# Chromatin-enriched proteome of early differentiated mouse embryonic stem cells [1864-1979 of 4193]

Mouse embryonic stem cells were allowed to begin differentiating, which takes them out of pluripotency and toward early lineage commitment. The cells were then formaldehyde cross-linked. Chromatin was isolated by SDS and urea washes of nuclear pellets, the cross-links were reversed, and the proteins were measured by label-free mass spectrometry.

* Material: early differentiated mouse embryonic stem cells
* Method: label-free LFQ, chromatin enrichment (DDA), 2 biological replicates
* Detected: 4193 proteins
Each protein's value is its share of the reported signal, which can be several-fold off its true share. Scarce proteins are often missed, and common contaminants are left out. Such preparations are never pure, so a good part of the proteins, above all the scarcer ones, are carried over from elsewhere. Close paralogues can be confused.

{"rank": 1864, "symbol": "Hmg20b", "accession": "Q9Z104", "name": "SWI/SNF-related matrix-associated actin-dependent regulator of chromatin subfamily E member 1-related", "share (ppm)": 43, "known_location": "nucleus and chromosome"}
{"rank": 1865, "symbol": "Galk2", "accession": "Q68FH4", "name": "N-acetylgalactosamine kinase", "share (ppm)": 43, "known_location": ""}
{"rank": 1866, "symbol": "Prdm2", "accession": "A2A7B5", "name": "PR domain zinc finger protein 2", "share (ppm)": 43, "known_location": ""}
{"rank": 1867, "symbol": "Golga2", "accession": "Q921M4", "name": "Golgin subfamily A member 2", "share (ppm)": 43, "known_location": "Golgi and endoplasmic reticulum"}
{"rank": 1868, "symbol": "Lactb2", "accession": "Q99KR3", "name": "Endoribonuclease LACTB2", "share (ppm)": 43, "known_location": "mitochondrion"}
{"rank": 1869, "symbol": "Eif5", "accession": "P59325", "name": "Eukaryotic translation initiation factor 5", "share (ppm)": 43, "known_location": "cytoplasm"}
{"rank": 1870, "symbol": "Sulf2", "accession": "Q8CFG0", "name": "Extracellular sulfatase Sulf-2", "share (ppm)": 43, "known_location": "endoplasmic reticulum and Golgi"}
{"rank": 1871, "symbol": "Ccnt2", "accession": "Q7TQK0", "name": "Cyclin-T2", "share (ppm)": 43, "known_location": "cytoplasm and perinuclear region"}
{"rank": 1872, "symbol": "Clta", "accession": "O08585", "name": "Clathrin light chain A", "share (ppm)": 43, "known_location": "cytoplasmic vesicle membrane and membrane"}
{"rank": 1873, "symbol": "Znf592", "accession": "Q8BHZ4", "name": "Zinc finger protein 592", "share (ppm)": 43, "known_location": "nucleus"}
{"rank": 1874, "symbol": "Kin", "accession": "Q8K339", "name": "DNA/RNA-binding protein KIN17", "share (ppm)": 43, "known_location": "nucleus and cytoplasm"}
{"rank": 1875, "symbol": "Cep131", "accession": "Q62036", "name": "Centrosomal protein of 131 kDa", "share (ppm)": 43, "known_location": "cytoplasm and cytoskeleton"}
{"rank": 1876, "symbol": "Ints8", "accession": "Q80V86", "name": "Integrator complex subunit 8", "share (ppm)": 43, "known_location": "nucleus and chromosome"}
{"rank": 1877, "symbol": "Saal1", "accession": "Q9D2C2", "name": "Protein SAAL1", "share (ppm)": 43, "known_location": "nucleus"}
{"rank": 1878, "symbol": "Atp5f1c", "accession": "Q91VR2", "name": "ATP synthase F(1) complex subunit gamma, mitochondrial", "share (ppm)": 42, "known_location": "mitochondrion"}
{"rank": 1879, "symbol": "Tada3", "accession": "Q8R0L9", "name": "Transcriptional adapter 3", "share (ppm)": 42, "known_location": "nucleus"}
{"rank": 1880, "symbol": "Znf655", "accession": "Q9CZP3", "name": "Zinc finger protein 655", "share (ppm)": 42, "known_location": "nucleus"}
{"rank": 1881, "symbol": "Uchl5", "accession": "Q9WUP7", "name": "Ubiquitin carboxyl-terminal hydrolase isozyme L5", "share (ppm)": 42, "known_location": "cytoplasm and nucleus"}
{"rank": 1882, "symbol": "Rab1a", "accession": "P62821", "name": "Ras-related protein Rab-1A", "share (ppm)": 42, "known_location": "Golgi and endoplasmic reticulum"}
{"rank": 1883, "symbol": "Akap12", "accession": "Q9WTQ5", "name": "A-kinase anchor protein 12", "share (ppm)": 42, "known_location": "cytoplasm and cytoskeleton"}
{"rank": 1884, "symbol": "Tsen34", "accession": "Q8BMZ5", "name": "tRNA-splicing endonuclease subunit Sen34", "share (ppm)": 42, "known_location": "nucleus and nucleolus"}
{"rank": 1885, "symbol": "Hmgxb3", "accession": "G3X9M3", "name": "HMG box domain containing 3", "share (ppm)": 42, "known_location": ""}
{"rank": 1886, "symbol": "Tenm3", "accession": "Q9WTS6", "name": "Teneurin-3", "share (ppm)": 42, "known_location": "cell membrane and cell projection"}
{"rank": 1887, "symbol": "Hmmr", "accession": "Q00547", "name": "Hyaluronan mediated motility receptor", "share (ppm)": 42, "known_location": "cell surface and cytoplasm"}
{"rank": 1888, "symbol": "Eea1", "accession": "Q8BL66", "name": "Early endosome antigen 1", "share (ppm)": 42, "known_location": "cytoplasm and early endosome membrane"}
{"rank": 1889, "symbol": "Sec61a1", "accession": "P61620", "name": "Protein transport protein Sec61 subunit alpha isoform 1", "share (ppm)": 42, "known_location": "endoplasmic reticulum"}
{"rank": 1890, "symbol": "Vdac2", "accession": "Q60930", "name": "Non-selective voltage-gated ion channel VDAC2", "share (ppm)": 42, "known_location": "mitochondrion and membrane"}
{"rank": 1891, "symbol": "Polr1c", "accession": "P52432", "name": "DNA-directed RNA polymerases I and III subunit RPAC1", "share (ppm)": 42, "known_location": "nucleus and cytoplasm"}
{"rank": 1892, "symbol": "Gga2", "accession": "Q6P5E6", "name": "ADP-ribosylation factor-binding protein GGA2", "share (ppm)": 41, "known_location": "Golgi and endosome membrane"}
{"rank": 1893, "symbol": "Zfp362", "accession": "B1ASA5", "name": "Zinc finger protein 362", "share (ppm)": 41, "known_location": ""}
{"rank": 1894, "symbol": "Ctdspl2", "accession": "Q8BG15", "name": "CTD small phosphatase-like protein 2", "share (ppm)": 41, "known_location": ""}
{"rank": 1895, "symbol": "Adss2", "accession": "P46664", "name": "Adenylosuccinate synthetase isozyme 2", "share (ppm)": 41, "known_location": "cytoplasm and mitochondrion"}
{"rank": 1896, "symbol": "Itga5", "accession": "P11688", "name": "Integrin alpha-5", "share (ppm)": 41, "known_location": "cell membrane and cell junction"}
{"rank": 1897, "symbol": "Dhfr", "accession": "P00375", "name": "Dihydrofolate reductase", "share (ppm)": 41, "known_location": "mitochondrion and cytoplasm"}
{"rank": 1898, "symbol": "Rdx", "accession": "P26043", "name": "Radixin", "share (ppm)": 41, "known_location": "cell membrane and cytoplasm"}
{"rank": 1899, "symbol": "Ap3b1", "accession": "Q9Z1T1", "name": "AP-3 complex subunit beta-1", "share (ppm)": 41, "known_location": "cytoplasmic vesicle and clathrin-coated vesicle membrane"}
{"rank": 1900, "symbol": "Pin4", "accession": "Q9CWW6", "name": "Peptidyl-prolyl cis-trans isomerase NIMA-interacting 4", "share (ppm)": 41, "known_location": "nucleus and nucleolus"}
{"rank": 1901, "symbol": "Papolg", "accession": "Q6PCL9", "name": "Poly(A) polymerase gamma", "share (ppm)": 41, "known_location": "nucleus"}
{"rank": 1902, "symbol": "Memo1", "accession": "Q91VH6", "name": "Protein MEMO1", "share (ppm)": 41, "known_location": ""}
{"rank": 1903, "symbol": "Edc3", "accession": "Q8K2D3", "name": "Enhancer of mRNA-decapping protein 3", "share (ppm)": 41, "known_location": "cytoplasm and p-body"}
{"rank": 1904, "symbol": "Serpinb6", "accession": "Q60854", "name": "Serpin B6", "share (ppm)": 41, "known_location": "cytoplasm"}
{"rank": 1905, "symbol": "Tiprl", "accession": "Q8BH58", "name": "TIP41-like protein", "share (ppm)": 41, "known_location": "cytoplasm"}
{"rank": 1906, "symbol": "Oga", "accession": "Q9EQQ9", "name": "Protein O-GlcNAcase", "share (ppm)": 41, "known_location": "cytoplasm and nucleus"}
{"rank": 1907, "symbol": "Map4k4", "accession": "P97820", "name": "Mitogen-activated protein kinase kinase kinase kinase 4", "share (ppm)": 41, "known_location": "cytoplasm"}
{"rank": 1908, "symbol": "Gsta4", "accession": "P24472", "name": "Glutathione S-transferase A4", "share (ppm)": 41, "known_location": "cytoplasm"}
{"rank": 1909, "symbol": "Ttll12", "accession": "Q3UDE2", "name": "Tubulin--tyrosine ligase-like protein 12", "share (ppm)": 41, "known_location": "cytoplasm and midbody"}
{"rank": 1910, "symbol": "Parva", "accession": "Q9EPC1", "name": "Alpha-parvin", "share (ppm)": 41, "known_location": "cell junction and focal adhesion"}
{"rank": 1911, "symbol": "Col1a1", "accession": "P11087", "name": "Collagen alpha-1(I) chain", "share (ppm)": 41, "known_location": "secreted and extracellular space"}
{"rank": 1912, "symbol": "Rdh11", "accession": "Q9QYF1", "name": "Retinol dehydrogenase 11", "share (ppm)": 41, "known_location": "endoplasmic reticulum"}
{"rank": 1913, "symbol": "Bag6", "accession": "Q9Z1R2", "name": "Large proline-rich protein BAG6", "share (ppm)": 41, "known_location": "cytoplasm and cytosol"}
{"rank": 1914, "symbol": "Dcakd", "accession": "Q8BHC4", "name": "Dephospho-CoA kinase domain-containing protein", "share (ppm)": 41, "known_location": ""}
{"rank": 1915, "symbol": "Nedd8", "accession": "P29595", "name": "Ubiquitin-like protein NEDD8", "share (ppm)": 41, "known_location": "nucleus"}
{"rank": 1916, "symbol": "Ezr", "accession": "P26040", "name": "Ezrin", "share (ppm)": 40, "known_location": "apical cell membrane and cell projection"}
{"rank": 1917, "symbol": "Ltbp4", "accession": "Q8K4G1", "name": "Latent-transforming growth factor beta-binding protein 4", "share (ppm)": 40, "known_location": "secreted and extracellular space"}
{"rank": 1918, "symbol": "Ube2k", "accession": "P61087", "name": "Ubiquitin-conjugating enzyme E2 K", "share (ppm)": 40, "known_location": "cytoplasm"}
{"rank": 1919, "symbol": "Igsf10", "accession": "Q3V1M1", "name": "Immunoglobulin superfamily member 10", "share (ppm)": 40, "known_location": "secreted"}
{"rank": 1920, "symbol": "Eefsec", "accession": "Q9JHW4", "name": "Selenocysteine-specific elongation factor", "share (ppm)": 40, "known_location": "cytoplasm and nucleus"}
{"rank": 1921, "symbol": "Glod4", "accession": "Q9CPV4", "name": "Glyoxalase domain-containing protein 4", "share (ppm)": 40, "known_location": "mitochondrion"}
{"rank": 1922, "symbol": "Armc6", "accession": "Q8BNU0", "name": "Armadillo repeat-containing protein 6", "share (ppm)": 40, "known_location": ""}
{"rank": 1923, "symbol": "Rprd1a", "accession": "Q8VDS4", "name": "Regulation of nuclear pre-mRNA domain-containing protein 1A", "share (ppm)": 40, "known_location": "nucleus"}
{"rank": 1924, "symbol": "Mapk3", "accession": "Q63844", "name": "Mitogen-activated protein kinase 3", "share (ppm)": 40, "known_location": "cytoplasm and nucleus"}
{"rank": 1925, "symbol": "Chd1l", "accession": "Q9CXF7", "name": "Chromodomain-helicase-DNA-binding protein 1-like", "share (ppm)": 40, "known_location": "nucleus and chromosome"}
{"rank": 1926, "symbol": "Spdl1", "accession": "Q923A2", "name": "Protein Spindly", "share (ppm)": 40, "known_location": "cytoplasm and cytoskeleton"}
{"rank": 1927, "symbol": "Ino80", "accession": "Q6ZPV2", "name": "Chromatin-remodeling ATPase INO80", "share (ppm)": 40, "known_location": "cytoplasm and nucleus"}
{"rank": 1928, "symbol": "Naa25", "accession": "Q8BWZ3", "name": "N-alpha-acetyltransferase 25, NatB auxiliary subunit", "share (ppm)": 40, "known_location": "cytoplasm"}
{"rank": 1929, "symbol": "Vps4b", "accession": "P46467", "name": "Vacuolar protein sorting-associated protein 4B", "share (ppm)": 40, "known_location": "late endosome membrane"}
{"rank": 1930, "symbol": "Nudcd1", "accession": "Q6PIP5", "name": "NudC domain-containing protein 1", "share (ppm)": 40, "known_location": "cytoplasm and nucleus"}
{"rank": 1931, "symbol": "Phf8", "accession": "Q80TJ7", "name": "Histone lysine demethylase PHF8", "share (ppm)": 40, "known_location": "nucleus and nucleolus"}
{"rank": 1932, "symbol": "Nudt5", "accession": "Q9JKX6", "name": "ADP-sugar pyrophosphatase", "share (ppm)": 40, "known_location": "nucleus"}
{"rank": 1933, "symbol": "Psmc3ip", "accession": "O35047", "name": "Homologous-pairing protein 2 homolog", "share (ppm)": 40, "known_location": "nucleus"}
{"rank": 1934, "symbol": "Foxp1", "accession": "P58462", "name": "Forkhead box protein P1", "share (ppm)": 40, "known_location": "nucleus"}
{"rank": 1935, "symbol": "Zmat3", "accession": "O54836", "name": "Zinc finger matrin-type protein 3", "share (ppm)": 40, "known_location": "nucleus and nucleolus"}
{"rank": 1936, "symbol": "Sntb2", "accession": "Q61235", "name": "Beta-2-syntrophin", "share (ppm)": 40, "known_location": "membrane and cytoplasmic vesicle"}
{"rank": 1937, "symbol": "Idh3a", "accession": "Q9D6R2", "name": "Isocitrate dehydrogenase [NAD] subunit alpha, mitochondrial", "share (ppm)": 40, "known_location": "mitochondrion"}
{"rank": 1938, "symbol": "Rsbn1l", "accession": "D3Z0K6", "name": "Round spermatid basic protein 1-like", "share (ppm)": 40, "known_location": ""}
{"rank": 1939, "symbol": "Thyn1", "accession": "Q91YJ3", "name": "Thymocyte nuclear protein 1", "share (ppm)": 40, "known_location": "nucleus"}
{"rank": 1940, "symbol": "Fbxo22", "accession": "Q78JE5", "name": "F-box only protein 22", "share (ppm)": 40, "known_location": "cytoplasm and myofibril"}
{"rank": 1941, "symbol": "Afg2a", "accession": "Q3UMC0", "name": "ATPase family gene 2 protein homolog A", "share (ppm)": 40, "known_location": "cytoplasm and mitochondrion"}
{"rank": 1942, "symbol": "Dhcr7", "accession": "O88455", "name": "7-dehydrocholesterol reductase", "share (ppm)": 40, "known_location": "endoplasmic reticulum"}
{"rank": 1943, "symbol": "Ddost", "accession": "O54734", "name": "Dolichyl-diphosphooligosaccharide--protein glycosyltransferase 48 kDa subunit", "share (ppm)": 39, "known_location": "endoplasmic reticulum"}
{"rank": 1944, "symbol": "Nmral1", "accession": "Q8K2T1", "name": "NmrA-like family domain-containing protein 1", "share (ppm)": 39, "known_location": "cytoplasm and perinuclear region"}
{"rank": 1945, "symbol": "Dcaf8", "accession": "Q8N7N5", "name": "DDB1- and CUL4-associated factor 8", "share (ppm)": 39, "known_location": "nucleus and cytoplasm"}
{"rank": 1946, "symbol": "Kansl1", "accession": "Q80TG1", "name": "KAT8 regulatory NSL complex subunit 1", "share (ppm)": 39, "known_location": "nucleus and chromosome"}
{"rank": 1947, "symbol": "Fam32a", "accession": "Q9CR80", "name": "Protein FAM32A", "share (ppm)": 39, "known_location": "nucleus"}
{"rank": 1948, "symbol": "Wbp4", "accession": "Q61048", "name": "WW domain-binding protein 4", "share (ppm)": 39, "known_location": "nucleus"}
{"rank": 1949, "symbol": "Sars1", "accession": "P26638", "name": "Serine--tRNA ligase, cytoplasmic", "share (ppm)": 39, "known_location": "cytoplasm and nucleus"}
{"rank": 1950, "symbol": "Tp53", "accession": "P02340", "name": "Cellular tumor antigen p53", "share (ppm)": 39, "known_location": "cytoplasm and nucleus"}
{"rank": 1951, "symbol": "Ncoa2", "accession": "Q61026", "name": "Nuclear receptor coactivator 2", "share (ppm)": 39, "known_location": "nucleus"}
{"rank": 1952, "symbol": "Mmtag2", "accession": "Q99LX5", "name": "Multiple myeloma tumor-associated protein 2 homolog", "share (ppm)": 39, "known_location": ""}
{"rank": 1953, "symbol": "Lypla1", "accession": "P97823", "name": "Acyl-protein thioesterase 1", "share (ppm)": 39, "known_location": "cytoplasm and cell membrane"}
{"rank": 1954, "symbol": "Pnisr", "accession": "A2AJT4", "name": "Arginine/serine-rich protein PNISR", "share (ppm)": 39, "known_location": "nucleus"}
{"rank": 1955, "symbol": "Fdft1", "accession": "P53798", "name": "Squalene synthase", "share (ppm)": 39, "known_location": "endoplasmic reticulum"}
{"rank": 1956, "symbol": "Vdac3", "accession": "Q60931", "name": "Non-selective voltage-gated ion channel VDAC3", "share (ppm)": 39, "known_location": "mitochondrion and membrane"}
{"rank": 1957, "symbol": "Bola2", "accession": "Q8BGS2", "name": "BolA-like protein 2", "share (ppm)": 39, "known_location": "cytoplasm and nucleus"}
{"rank": 1958, "symbol": "Atxn2l", "accession": "Q7TQH0", "name": "Ataxin-2-like protein", "share (ppm)": 39, "known_location": "membrane and cytoplasm"}
{"rank": 1959, "symbol": "Coro1c", "accession": "Q9WUM4", "name": "Coronin-1C", "share (ppm)": 39, "known_location": "cell membrane and cell projection"}
{"rank": 1960, "symbol": "Hspa14", "accession": "Q99M31", "name": "Heat shock 70 kDa protein 14", "share (ppm)": 39, "known_location": "cytoplasm and cytosol"}
{"rank": 1961, "symbol": "Znf593", "accession": "Q9DB42", "name": "Zinc finger protein 593", "share (ppm)": 39, "known_location": "nucleus and nucleolus"}
{"rank": 1962, "symbol": "Nhp2", "accession": "Q9CRB2", "name": "H/ACA ribonucleoprotein complex subunit 2", "share (ppm)": 39, "known_location": "nucleus and nucleolus"}
{"rank": 1963, "symbol": "Aldh9a1", "accession": "Q9JLJ2", "name": "4-trimethylaminobutyraldehyde dehydrogenase", "share (ppm)": 39, "known_location": "cytoplasm and cytosol"}
{"rank": 1964, "symbol": "Pdlim7", "accession": "Q3TJD7", "name": "PDZ and LIM domain protein 7", "share (ppm)": 39, "known_location": "cytoplasm and cytoskeleton"}
{"rank": 1965, "symbol": "Psma4", "accession": "Q9R1P0", "name": "Proteasome subunit alpha type-4", "share (ppm)": 39, "known_location": "cytoplasm and nucleus"}
{"rank": 1966, "symbol": "Carnmt1", "accession": "Q80UY1", "name": "Carnosine N-methyltransferase", "share (ppm)": 39, "known_location": "cytoplasm and cytosol"}
{"rank": 1967, "symbol": "Med20", "accession": "Q9R0X0", "name": "Mediator of RNA polymerase II transcription subunit 20", "share (ppm)": 38, "known_location": "nucleus"}
{"rank": 1968, "symbol": "Usp19", "accession": "Q3UJD6", "name": "Ubiquitin carboxyl-terminal hydrolase 19", "share (ppm)": 38, "known_location": "endoplasmic reticulum"}
{"rank": 1969, "symbol": "Rpa3", "accession": "Q9CQ71", "name": "Replication protein A 14 kDa subunit", "share (ppm)": 38, "known_location": "nucleus"}
{"rank": 1970, "symbol": "Dhx35", "accession": "Q8K1G9", "name": "Probable ATP-dependent RNA helicase DHX35", "share (ppm)": 38, "known_location": ""}
{"rank": 1971, "symbol": "Nipsnap1", "accession": "O55125", "name": "Protein NipSnap homolog 1", "share (ppm)": 38, "known_location": "mitochondrion"}
{"rank": 1972, "symbol": "Ppp2r2a", "accession": "Q6P1F6", "name": "Serine/threonine-protein phosphatase 2A 55 kDa regulatory subunit B alpha isoform", "share (ppm)": 38, "known_location": ""}
{"rank": 1973, "symbol": "Snrnp27", "accession": "Q8K194", "name": "U4/U6.U5 small nuclear ribonucleoprotein 27 kDa protein", "share (ppm)": 38, "known_location": "nucleus"}
{"rank": 1974, "symbol": "Srp68", "accession": "Q8BMA6", "name": "Signal recognition particle subunit SRP68", "share (ppm)": 38, "known_location": "cytoplasm and nucleus"}
{"rank": 1975, "symbol": "Lims1", "accession": "Q99JW4", "name": "LIM and senescent cell antigen-like-containing domain protein 1", "share (ppm)": 38, "known_location": "cell junction and focal adhesion"}
{"rank": 1976, "symbol": "Rab5b", "accession": "P61021", "name": "Ras-related protein Rab-5B", "share (ppm)": 38, "known_location": "cell membrane and early endosome membrane"}
{"rank": 1977, "symbol": "Msi1", "accession": "Q61474", "name": "RNA-binding protein Musashi homolog 1", "share (ppm)": 38, "known_location": "cytoplasm and nucleus"}
{"rank": 1978, "symbol": "Mepce", "accession": "Q8K3A9", "name": "7SK snRNA methylphosphate capping enzyme", "share (ppm)": 38, "known_location": "nucleus"}
{"rank": 1979, "symbol": "Hk2", "accession": "O08528", "name": "Hexokinase-2", "share (ppm)": 38, "known_location": "mitochondrion and cytoplasm"}